## imb-1, Importin N-terminal domain-containing protein in Caenorhabditis elegans

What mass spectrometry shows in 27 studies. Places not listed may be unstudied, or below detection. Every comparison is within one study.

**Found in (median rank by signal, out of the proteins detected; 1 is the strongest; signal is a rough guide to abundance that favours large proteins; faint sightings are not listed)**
• young adult; no. 850 of 5200 (2 studies, 780 to 920)
• larva; no. 800 of 3300 (1 study)
• dauer larva; no. 860 of 3100 (1 study)
• whole animal; no. 1100 of 4700 (4 studies, 660 to 1300)
• embryo; no. 720 of 1900 (1 study)
• whole body; no. 1200 of 4700 (7 studies, 380 to 1800)
• L4 larva; no. 830 of 1700 (1 study)
• gonad; no. 1100 of 2500 (1 study)
• whole organism; no. 1400 of 4100 (6 studies, 1000 to 3100)
• adult worm; no. 1300 of 1900 (1 study)

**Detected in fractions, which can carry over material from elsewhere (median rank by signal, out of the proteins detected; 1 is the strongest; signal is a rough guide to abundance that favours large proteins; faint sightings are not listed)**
• whole-animal lysate, insoluble fraction; no. 660 of 2700 (1 study)
• whole animal, insoluble fraction; no. 930 of 3900 (1 study)
• whole-animal lysate, soluble fraction; no. 1000 of 4000 (1 study)

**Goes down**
• soluble fraction of lysate from non-synchronized hsp-17 deletion Caenorhabditis elegans heated at 37 °C | added Sip1 vs no added chaperone | 1.9× (n=4)
• whole adult C. elegans worms | daf-2(e1370) vs wild type, both at day 15 of adulthood | 2× (n=4)

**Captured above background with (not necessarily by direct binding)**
• GFP-Trap pull-downs from Caenorhabditis elegans | GCN-1 pull-down vs N2 control | quantified only in GCN-1 IP (n=3)
• streptavidin pull-downs from Caenorhabditis elegans worms | UFD-3 TurboID pull-down vs no TurboID control | 3.3× (n=3)
• antiserum co-immunoprecipitations from lysate of mixed-stage Caenorhabditis elegans worms | Sip1 pull-down vs pre-immune serum control, at 20 °C | 3.3× (n=3)
• antiserum co-immunoprecipitations from lysate of mixed-stage Caenorhabditis elegans worms | Hsp16.2 pull-down vs pre-immune serum control, at 20 °C | 4.2× (n=3)
• antiserum co-immunoprecipitations from lysate of mixed-stage Caenorhabditis elegans worms | Sip1 pull-down vs pre-immune serum control, at 37 °C | 7.5× (n=3)
• antiserum co-immunoprecipitations from lysate of mixed-stage Caenorhabditis elegans worms | Hsp16.2 pull-down vs pre-immune serum control, at 37 °C | 9.1× (n=3)
• TurboID proximity-labelling pull-downs from adult Caenorhabditis elegans | TurboID::NPP-14 pull-down vs TurboID::PIE-1 3'UTR control | 3× (n=3)

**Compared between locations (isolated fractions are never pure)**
• Caenorhabditis elegans | gonad vs intestine, tissue pooled from five worms | 4.1× higher (n=4)